## Echinoderm microtubule-associated protein-like 1 (eml1) in Xenopus tropicalis [A0A6I8QI68]

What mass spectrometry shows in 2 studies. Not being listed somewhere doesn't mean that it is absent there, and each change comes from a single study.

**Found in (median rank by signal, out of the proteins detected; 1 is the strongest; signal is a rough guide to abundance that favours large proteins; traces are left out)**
• toe tip with claw; #470 of 2100 (1 study)
• embryo; #490 of 1900 (1 study)
• back skin; #790 of 2100 (1 study)
• toe tip; #920 of 2300 (1 study)

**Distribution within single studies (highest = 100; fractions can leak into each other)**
• toe tip with claw 100, back skin 42, toe tip 24

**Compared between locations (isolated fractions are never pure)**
• clawed inner toe tips vs back skin [Xenopus tropicalis]: 2.3x higher (n=3)